## Lipid changes in human H1299 lung cancer cells after acid sphingomyelinase inhibition with ARC39

H1299 is a human non-small cell lung cancer line. Here the cells were treated for 24 hours with ARC39, a small-molecule inhibitor of acid sphingomyelinase (SMPD1), or with DMSO vehicle. Acid sphingomyelinase works mainly in lysosomes, where it cleaves sphingomyelin into ceramide and phosphocholine. Cell lipids were then measured by reversed-phase LC-MS in positive mode.

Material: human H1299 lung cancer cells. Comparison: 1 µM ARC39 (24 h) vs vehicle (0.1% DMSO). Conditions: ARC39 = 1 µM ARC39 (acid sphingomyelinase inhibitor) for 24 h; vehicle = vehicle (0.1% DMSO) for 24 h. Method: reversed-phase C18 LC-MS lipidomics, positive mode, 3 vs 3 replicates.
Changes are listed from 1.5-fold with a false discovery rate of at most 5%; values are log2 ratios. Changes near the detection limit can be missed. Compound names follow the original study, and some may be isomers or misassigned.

Of 57 compounds tested, 4 were higher and none lower in “ARC39” than in “vehicle”.

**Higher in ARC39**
metabolite	log2_fold_change	same_direction_in
SM 40:2;O2	+1.8	3/3
SM 40:1;O2	+1.7	3/3
SM 36:1;O2	+1.5	3/3
SM 42:2;O2	+0.6	3/3

Every lipid that rose with the inhibitor is a sphingomyelin, the substrate of the blocked enzyme, and the very-long-chain species SM 40:2;O2 and SM 40:1;O2 rose most.